## gnpda1 (Glucosamine-6-phosphate isomerase), Danio rerio

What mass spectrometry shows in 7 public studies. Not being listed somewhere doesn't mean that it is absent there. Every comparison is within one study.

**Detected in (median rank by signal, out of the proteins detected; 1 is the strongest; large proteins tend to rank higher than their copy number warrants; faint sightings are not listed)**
gut  #150 of 480 (1 study)
sperm  #1100 of 4700 (1 study)
gastrointestinal tract  #840 of 1700 (1 study)
testis  #740 of 1100 (1 study)
endothelial cells  #990 of 2000 (1 study)
larval trunk  #1800 of 5700 (1 study)
larva  #2800 of 6000 (1 study)